## Bacillus subtilis ABC transporter guanosine-binding protein NupN (nupN)

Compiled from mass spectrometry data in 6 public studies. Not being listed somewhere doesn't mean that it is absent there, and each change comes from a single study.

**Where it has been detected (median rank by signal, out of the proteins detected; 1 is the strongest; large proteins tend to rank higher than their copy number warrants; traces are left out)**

• pellicle biofilm [no. 340 of 2500 (1 study)]
• cultured cells [no. 280 of 1400 (4 studies, 53 to 1000)]
• spores and germinating cells [no. 750 of 1500 (1 study)]

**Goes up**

• 32 h vs 8 h of biofilm growth, in pellicle biofilm of Bacillus subtilis NCIB 3610: 2.8-fold (n=3)

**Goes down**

• 60 min at 54 °C vs before heat shock, wild type, in Bacillus subtilis cultures grown in LB medium at 37 °C: 2.2-fold (n=3)
• 60 min at 54 °C vs before heat shock, ymcA deletion, in Bacillus subtilis cultures grown in LB medium at 37 °C: 2.2-fold (n=3)